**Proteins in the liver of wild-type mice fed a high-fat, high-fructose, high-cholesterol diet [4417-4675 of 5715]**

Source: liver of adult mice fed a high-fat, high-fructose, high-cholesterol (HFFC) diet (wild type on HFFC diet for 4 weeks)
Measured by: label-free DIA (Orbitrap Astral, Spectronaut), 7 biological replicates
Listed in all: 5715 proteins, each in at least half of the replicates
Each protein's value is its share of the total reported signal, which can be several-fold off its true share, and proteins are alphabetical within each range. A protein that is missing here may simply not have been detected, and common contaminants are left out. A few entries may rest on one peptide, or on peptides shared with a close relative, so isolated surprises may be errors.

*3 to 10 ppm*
gene,protein
Abcd2,ATP-binding cassette sub-family D member 2
Acmsd,2-amino-3-carboxymuconate-6-semialdehyde decarboxylase
Acsl3,Fatty acid CoA ligase Acsl3
Actg1,"Actin, cytoplasmic 2"
Agrn,Agrin
Ahctf1,Protein ELYS
Akap12,A-kinase anchor protein 12
Alas1,"5-aminolevulinate synthase, non-specific, mitochondrial"
Alg10b,"Dol-P-Glc:Glc(2)Man(9)GlcNAc(2)-PP-Dol alpha-1,2-glucosyltransferase"
Alg11,"GDP-Man:Man(3)GlcNAc(2)-PP-Dol alpha-1,2-mannosyltransferase"
Alg3,"Dol-P-Man:Man(5)GlcNAc(2)-PP-Dol alpha-1,3-mannosyltransferase"
Alg9,"Alpha-1,2-mannosyltransferase ALG9"
Alyref2,Aly/REF export factor 2
Amy1,Alpha-amylase 1
Ankrd17,Ankyrin repeat domain-containing protein 17
Ankzf1,tRNA endonuclease ANKZF1
Appl2,DCC-interacting protein 13-beta
Arhgap35,Rho GTPase-activating protein 35
Arhgap42,Rho GTPase-activating protein 42
Arhgef7,Rho guanine nucleotide exchange factor 7
Arl15,ADP-ribosylation factor-like protein 15
Armc8,Armadillo repeat-containing protein 8
Arrb2,Beta-arrestin-2
Ate1,Arginyl-tRNA--protein transferase 1
Atp6v0a2,V-type proton ATPase 116 kDa subunit a 2
B4galnt1,"Beta-1,4 N-acetylgalactosaminyltransferase 1"
Bak1,Bcl-2 homologous antagonist/killer
Bola2,BolA-like protein 2
C1qc,Complement C1q subcomponent subunit C
Camk1,Calcium/calmodulin-dependent protein kinase type 1
Camk2d,Calcium/calmodulin-dependent protein kinase type II subunit delta
Card19,Caspase recruitment domain-containing protein 19
Cc2d1a,Coiled-coil and C2 domain-containing protein 1A
Cd44,CD44 antigen
Cd48,CD48 antigen
Cd74,H-2 class II histocompatibility antigen gamma chain
Cdk18,Cyclin-dependent kinase 18
Cdk2,Cyclin-dependent kinase 2
Ceacam2,Cell adhesion molecule CEACAM2
Cfap20,Cilia- and flagella-associated protein 20
Cfd,Complement factor D
Chchd6,MICOS complex subunit Mic25
Chm,Rab proteins geranylgeranyltransferase component A 1
Cln5,Bis(monoacylglycero)phosphate synthase CLN5
Cnot7,CCR4-NOT transcription complex subunit 7
Cog6,Conserved oligomeric Golgi complex subunit 6
Commd6,COMM domain-containing protein 6
Cox16,"Cytochrome c oxidase assembly protein COX16 homolog, mitochondrial"
Cox7a1,"Cytochrome c oxidase subunit 7A1, mitochondrial"
Crnkl1,Crooked neck-like protein 1
Csnk1a1,Casein kinase I isoform alpha
Cstf2t,Cleavage stimulation factor subunit 2 tau variant
Ctcf,Transcriptional repressor CTCF
Ctnnbl1,Beta-catenin-like protein 1
Ctps2,CTP synthase 2
Cwc27,Spliceosome-associated protein CWC27 homolog
Cyba,Cytochrome b-245 light chain
Daam1,Disheveled-associated activator of morphogenesis 1
Dab2,Disabled homolog 2
Dda1,DET1- and DDB1-associated protein 1
Depdc7,DEP domain-containing protein 7
Dhrsx,Polyprenol dehydrogenase
Dtnb,Dystrobrevin beta
Dysf,Dysferlin
Eci3,"Enoyl-CoA delta isomerase 3, peroxisomal"
Edem3,ER degradation-enhancing alpha-mannosidase-like protein 3
Egln1,Egl nine homolog 1
Eif2ak2,"Interferon-induced, double-stranded RNA-activated protein kinase"
Eloa,Elongin-A
Ergic2,Endoplasmic reticulum-Golgi intermediate compartment protein 2
Erlec1,Endoplasmic reticulum lectin 1
Exoc6b,Exocyst complex component 6B
Exosc10,Exosome complex component 10
F13b,Coagulation factor XIII B chain
Fars2,"Phenylalanine--tRNA ligase, mitochondrial"
Fez2,Fasciculation and elongation protein zeta-2
Fmo4,Dimethylaniline monooxygenase [N-oxide-forming] 4
Focad,Focadhesin
Foxred1,FAD-dependent oxidoreductase domain-containing protein 1
Fuca1,Tissue alpha-L-fucosidase
Gabpa,GA-binding protein alpha chain
Galc,Galactocerebrosidase
Gatad2a,Transcriptional repressor p66 alpha
Gbp3,Guanylate-binding protein 3
Gchfr,GTP cyclohydrolase 1 feedback regulatory protein
Gemin2,Gem-associated protein 2
Ghr,Growth hormone receptor
Gid8,Glucose-induced degradation protein 8 homolog
Git2,ARF GTPase-activating protein GIT2
Gnpat,Dihydroxyacetone phosphate acyltransferase
Golga1,Golgin subfamily A member 1
Golga5,Golgin subfamily A member 5
Gpr107,Protein GPR107
Gramd2b,GRAM domain-containing protein 2B
Gripap1,GRIP1-associated protein 1
Grtp1,Growth hormone-regulated TBC protein 1
Gtpbp4,GTP-binding protein 4
Gucy1a1,Guanylate cyclase soluble subunit alpha-1
Gucy1b1,Guanylate cyclase soluble subunit beta-1
Gys1,"Glycogen [starch] synthase, muscle"
Heatr1,HEAT repeat-containing protein 1
Hscb,Iron-sulfur cluster co-chaperone protein HscB
Hspa12b,Heat shock 70 kDa protein 12B
Icmt,Protein-S-isoprenylcysteine O-methyltransferase
Igkv1-135,Immunoglobulin kappa variable 1-135
Irf6,Interferon regulatory factor 6
Isca1,"Iron-sulfur cluster assembly 1 homolog, mitochondrial"
Itgav,Integrin alpha-V
Itgb3,Integrin beta-3
Jmjd6,Bifunctional arginine demethylase and lysyl-hydroxylase JMJD6
Jpt1,Jupiter microtubule associated homolog 1
Kat7,Histone acetyltransferase KAT7
Keap1,Kelch-like ECH-associated protein 1
Kiaa1671,Uncharacterized protein KIAA1671
Kif1b,Kinesin-like protein KIF1B
Klhdc7a,Kelch domain-containing protein 7A
Lage3,EKC/KEOPS complex subunit Lage3
Lamtor4,Ragulator complex protein LAMTOR4
Lipc,Hepatic triacylglycerol lipase
Lmf2,Lipase maturation factor 2
Lpin2,Phosphatidate phosphatase LPIN2
Lyar,Cell growth-regulating nucleolar protein
Lyrm7,Complex III assembly factor LYRM7
Maged1,Melanoma-associated antigen D1
Manbal,Protein MANBAL
Mark2,Serine/threonine-protein kinase MARK2
Mical3,[F-actin]-monooxygenase MICAL3
Micu2,"Calcium uptake protein 2, mitochondrial"
Morf4l2,Mortality factor 4-like protein 2
Msi2,RNA-binding protein Musashi homolog 2
Mthfs,5-formyltetrahydrofolate cyclo-ligase
Mtmr2,"Phosphatidylinositol-3,5-bisphosphate 3-phosphatase MTMR2"
Mtrfr,Mitochondrial translation release factor in rescue
Myadm,Myeloid-associated differentiation marker
Myl9,Myosin regulatory light polypeptide 9
Naa10,N-alpha-acetyltransferase 10
Naalad2,N-acetylated-alpha-linked acidic dipeptidase 2
Ncald,Neurocalcin-delta
Ncbp2as2,Ncbp2 antisense 2 (head to head)
Ncf2,Neutrophil cytosol factor 2
Nckipsd,NCK-interacting protein with SH3 domain
Nhsl3,NHS-like protein 3
Nisch,Nischarin
Nrbp2,Nuclear receptor-binding protein 2
Nucb2,Nucleobindin-2
Nup188,Nucleoporin NUP188
Oasl1,2'-5'-oligoadenylate synthase-like protein 1
Ormdl1,ORM1-like protein 1
Osbpl2,Oxysterol-binding protein-related protein 2
Otud4,OTU domain-containing protein 4
Pak1ip1,p21-activated protein kinase-interacting protein 1
Papola,Poly(A) polymerase alpha
Parp4,Protein mono-ADP-ribosyltransferase PARP4
Paxbp1,PAX3- and PAX7-binding protein 1
Pck2,"Phosphoenolpyruvate carboxykinase [GTP], mitochondrial"
Pds5b,Sister chromatid cohesion protein PDS5 homolog B
Pecam1,Platelet endothelial cell adhesion molecule
Pes1,Pescadillo homolog
Pias1/Pias2,E3 SUMO-protein ligase PIAS1
Pid1,"PTB-containing, cubilin and LRP1-interacting protein"
Pigk,GPI-anchor transamidase
Pih1d1,PIH1 domain-containing protein 1
Plvap,Plasmalemma vesicle-associated protein
Polr1c,DNA-directed RNA polymerases I and III subunit RPAC1
Polr2a,DNA-directed RNA polymerase II subunit RPB1
Polr2d,DNA-directed RNA polymerase II subunit RPB4
Polr2h,"DNA-directed RNA polymerases I, II, and III subunit RPABC3"
Ppef2,Serine/threonine-protein phosphatase with EF-hands 2
Ppfibp2,Liprin-beta-2
Ppie,Peptidyl-prolyl cis-trans isomerase E
Ppil3,Peptidyl-prolyl cis-trans isomerase-like 3
Ppil4,Peptidyl-prolyl cis-trans isomerase-like 4
Prkaa1,5'-AMP-activated protein kinase catalytic subunit alpha-1
Ptcd2,"Pentatricopeptide repeat-containing protein 2, mitochondrial"
Ptk2b,Protein-tyrosine kinase 2-beta
Pum2,Pumilio homolog 2
Q8C3W1,Uncharacterized protein C1orf198 homolog
Q91Z58,Uncharacterized protein C6orf132 homolog
Q9D937,Uncharacterized protein C11orf98 homolog
Qrich1,Transcriptional regulator QRICH1
Rab17,Ras-related protein Rab-17
Rabep2,Rab GTPase-binding effector protein 2
Rapgef5,Rap guanine nucleotide exchange factor 5
Rax,Retinal homeobox protein Rx
Rbck1,RanBP-type and C3HC4-type zinc finger-containing protein 1
Rbm15,RNA-binding protein 15
Rbm26,RNA-binding protein 26
Rbm27,RNA-binding protein 27
Renbp,N-acylglucosamine 2-epimerase
Rfc4,Replication factor C subunit 4
Rfpl4b,Ret finger protein-like 4B
Rhox4g,Reproductive homeobox 4G
Rnf121,E3 ubiquitin ligase Rnf121
Rnf135,E3 ubiquitin-protein ligase RNF135
Rpa1,Replication protein A 70 kDa DNA-binding subunit
Rps6ka1,Ribosomal protein S6 kinase alpha-1
RtcA,RNA 3'-terminal phosphate cyclase
Rwdd4,RWD domain-containing protein 4
Scyl1,N-terminal kinase-like protein
Scyl3,Protein-associating with the carboxyl-terminal domain of ezrin
Serpinb8,Serpin B8
Serpine2,Glia-derived nexin
Sh3bp2,SH3 domain-binding protein 2
Sik3,Serine/threonine-protein kinase SIK3
Slc1a7,Excitatory amino acid transporter 5
Slc2a1,"Solute carrier family 2, facilitated glucose transporter member 1"
Slc35a1,CMP-sialic acid transporter
Slc35b1,Solute carrier family 35 member B1
Slc39a4,Zinc transporter ZIP4
Slc7a6os,Probable RNA polymerase II nuclear localization protein SLC7A6OS
Slc9a6,Sodium/hydrogen exchanger 6
Sowahc,Ankyrin repeat domain-containing protein SOWAHC
Spag7,Sperm-associated antigen 7
Stag2,Cohesin subunit SA-2
Stat5b,Signal transducer and activator of transcription 5B
Stk25,Serine/threonine-protein kinase 25
Strbp,Spermatid perinuclear RNA-binding protein
Sun2,SUN domain-containing protein 2
Synj1,Synaptojanin-1
Tbc1d22a,TBC1 domain family member 22A
Tbc1d2b,TBC1 domain family member 2B
Tlcd4,TLC domain-containing protein 4
Tmem106b,Transmembrane protein 106B
Tmem175,Endosomal/lysosomal proton channel TMEM175
Tmem192,Transmembrane protein 192
Tmem245,Transmembrane protein 245
Tmem260,Protein O-mannosyl-transferase TMEM260
Tmem9b,Transmembrane protein 9B
Tmtc3,Protein O-mannosyl-transferase TMTC3
Tnrc6b,Trinucleotide repeat-containing gene 6B protein
Toe1,Target of EGR1 protein 1
Trappc4,Trafficking protein particle complex subunit 4
Trim12c,Tripartite motif-containing 12C
Tssc4,U5 small nuclear ribonucleoprotein TSSC4
Tubb6,Tubulin beta-6 chain
Twf2,Twinfilin-2
Txnrd3,Thioredoxin reductase 3
Ubap2,Ubiquitin-associated protein 2
Ube2o,(E3-independent) E2 ubiquitin-conjugating enzyme UBE2O
Ubr2,E3 ubiquitin-protein ligase UBR2
Upf3b,UPF3 regulator of nonsense transcripts homolog B (yeast)
Uqcc5,Ubiquinol-cytochrome c reductase complex assembly factor 5
Urm1,Ubiquitin-related modifier 1
Vkorc1l1,Vitamin K epoxide reductase complex subunit 1-like protein 1
Vnn3,Vascular non-inflammatory molecule 3
Vps13a,Intermembrane lipid transfer protein VPS13A
Vps16,Vacuolar protein sorting-associated protein 16 homolog
Vps37c,Vacuolar protein sorting-associated protein 37C
Vwf,von Willebrand factor
Wdr33,pre-mRNA 3' end processing protein WDR33
Wdr43,WD repeat-containing protein 43
Wfs1,Wolframin
Xab2,Pre-mRNA-splicing factor SYF1
Yipf6,Protein YIPF6
Yy1,Transcriptional repressor protein YY1
Zc3h4,Zinc finger CCCH domain-containing protein 4
Zdhhc2,Palmitoyltransferase ZDHHC2
Zfr,Zinc finger RNA-binding protein
Zmat2,Zinc finger matrin-type protein 2